## BAIAP2 (BAR/IMD domain-containing adapter protein 2) in Macaca mulatta

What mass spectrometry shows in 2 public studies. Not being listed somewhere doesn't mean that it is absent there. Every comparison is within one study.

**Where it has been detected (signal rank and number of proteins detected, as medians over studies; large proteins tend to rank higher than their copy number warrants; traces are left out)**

  seminal plasma	no. 960 of 1600 (1 study)
  skin of back	no. 2200 of 5300 (1 study)
  facial skin	no. 2300 of 3400 (1 study)
  uterus	no. 3100 of 4800 (1 study)